Title: Regulating synaptic membrane exocytosis protein 2 (Rims2) in Mus musculus

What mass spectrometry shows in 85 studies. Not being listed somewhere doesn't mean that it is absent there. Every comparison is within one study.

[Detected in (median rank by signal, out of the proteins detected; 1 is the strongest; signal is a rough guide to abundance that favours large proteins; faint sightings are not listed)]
  MIN6 cells; no. 1700 of 8300 (1 study)
  thalamus; no. 1800 of 8800 (1 study)
  intestine; no. 2200 of 5100 (2 studies, 1800 to 2500)
  brain; no. 2400 of 6000 (20 studies, middle half 1900 to 3400)
  dentate gyrus; no. 2200 of 4700 (1 study)
  olfactory bulb; no. 2300 of 5200 (2 studies, 1300 to 3400)
  primary neurons; no. 3100 of 9200 (1 study)
  retina; no. 2600 of 6100 (3 studies, 1600 to 3500)
  cerebellum; no. 2700 of 6000 (6 studies, 1700 to 3900)
  cerebral cortex; no. 2700 of 6300 (7 studies, 1100 to 4600)
  striatum; no. 2800 of 6100 (6 studies, 1300 to 3400)
  cultured hippocampal neurons; no. 2600 of 4400 (1 study)
  cortical neurons; no. 3400 of 7700 (2 studies, 2700 to 4100)
  prefrontal cortex; no. 3100 of 6200 (3 studies, 2500 to 3100)
  circle of Willis; no. 2500 of 4000 (1 study)
  frontal cortex; no. 3000 of 5400 (2 studies, 2700 to 3200)
  kidney; no. 4300 of 11000 (1 study)
  hippocampus; no. 3200 of 5800 (13 studies, middle half 2800 to 3500)
  Neuro-2a cells; no. 3800 of 7200 (2 studies, 2400 to 5200)
  hippocampal neurons; no. 4000 of 8000 (1 study)
  cortical GFP-negative cells; no. 3200 of 4700 (1 study)
  hypothalamus; no. 3900 of 6700 (4 studies, 1700 to 4600)
  podocytes; no. 5200 of 7400 (1 study)

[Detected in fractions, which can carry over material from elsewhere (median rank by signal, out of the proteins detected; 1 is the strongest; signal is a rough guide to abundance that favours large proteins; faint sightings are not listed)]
  cerebellum, synaptic membranes; no. 180 of 3000 (1 study)
  striatum, synaptic membranes; no. 290 of 3000 (1 study)
  prefrontal cortex, synaptic membranes; no. 380 of 3100 (1 study)
  hippocampus, synaptic membranes; no. 410 of 2900 (1 study)
  cerebral cortex, synaptoneurosomes; no. 1400 of 8600 (1 study)
  brain, membranes; no. 1200 of 4300 (2 studies, 1200 to 1300)
  brain, synaptoneurosomes; no. 1300 of 4300 (1 study)

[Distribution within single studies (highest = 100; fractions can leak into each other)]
  brain 100, liver 36, kidney 31

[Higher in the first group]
  brain of C57BL/6J mice; 4 weeks vs 1 week of age: 1.7-fold (n=9)
  frontal cortex of wild-type mice; 18 months vs 10 weeks of age: 3.5-fold (n=4)

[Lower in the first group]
  oocyte-like cells (mini-oocytes) induced in culture from mouse embryonic stem cells vs fully grown oocytes collected from ovaries of mice; 4F mini-oocytes (day 21) vs in vivo fully grown oocytes: 4.4-fold (n=3)
  oocyte-like cells (mini-oocytes) induced in culture from mouse embryonic stem cells vs fully grown oocytes collected from ovaries of mice; 8F mini-oocytes (day 21) vs in vivo fully grown oocytes: 4.2-fold (n=3)

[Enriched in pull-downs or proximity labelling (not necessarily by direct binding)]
  brain tissue of wild-type and R6/2 Huntington's disease model mice, co-immunoprecipitation; anti-RBM5 rabbit antibody pull-down vs no-antibody control, wild type: quantified only in WT RBM5 rabbit Ab (n=4)

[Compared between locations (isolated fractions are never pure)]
  Mus musculus synaptic membranes; cerebellum vs hippocampus, males: 1.6-fold higher (n=4)
  Mus musculus; kidney vs brain: 3.3-fold lower (n=2)
  Mus musculus; liver vs brain: 2.8-fold lower (n=2)

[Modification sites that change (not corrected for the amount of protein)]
  S1039 phosphorylation (Q9EQZ7): ULK1/ULK2 double knockout mouse embryonic fibroblasts; HBSS starvation (1 h) vs fed DMEM, in ULK1-re-expressing cells: 3-fold higher (n=5)
  S1095 phosphorylation (Q9EQZ7): mouse embryonic stem cells (E14TG2a) differentiated towards epiblast-like cells; 24 h of epiblast-like cell induction vs untreated: 4-fold higher (n=4)
  S1095 phosphorylation (Q9EQZ7): mouse embryonic stem cells (E14TG2a) differentiated towards epiblast-like cells; 72 h of epiblast-like cell induction vs untreated: 2.4-fold higher (n=4)
  S1095 phosphorylation (Q9EQZ7): quiescent primary lung fibroblasts from mice, grown to confluence in culture; 32 °C vs 37 °C, both in 350 mOsm/l medium: 1.5-fold higher (n=2)
  S1285 phosphorylation (Q9EQZ7): mouse embryonic stem cells (E14TG2a) differentiated towards epiblast-like cells; 24 h of epiblast-like cell induction vs untreated: 2.9-fold higher (n=4)
  S1285 phosphorylation (Q9EQZ7): mouse embryonic stem cells (E14TG2a) differentiated towards epiblast-like cells; 72 h of epiblast-like cell induction vs untreated: 3.1-fold higher (n=4)
  S309 phosphorylation (Q9EQZ7): cortex of 4-6 week-old mice; TrkC D240A;D242A knock-in vs wild type: 1.4-fold higher (n=4)
  S375 phosphorylation (Q9EQZ7): ULK1/ULK2 double knockout mouse embryonic fibroblasts; HBSS starvation (1 h) vs fed DMEM, in ULK1-re-expressing cells: 2.8-fold higher (n=5)
  S479 phosphorylation (Q9EQZ7): ULK1/ULK2 double knockout mouse embryonic fibroblasts; HBSS starvation (1 h) vs fed DMEM, in ULK1-re-expressing cells: 2.2-fold higher (n=5)
  S522 phosphorylation (Q9EQZ7): ULK1/ULK2 double knockout mouse embryonic fibroblasts; HBSS starvation (1 h) vs fed DMEM, in ULK1-re-expressing cells: 1.9-fold higher (n=5)
  S785 phosphorylation (Q9EQZ7): cortex of 4-6 week-old mice; TrkC D240A;D242A knock-in vs wild type: 1.4-fold lower (n=4)
  S965 phosphorylation (Q9EQZ7): cultured hippocampal neurons from mouse embryos (DIV21); high KCl (56 mM, 5 min) vs low KCl (5.6 mM, 5 min): 1.6-fold lower (n=4)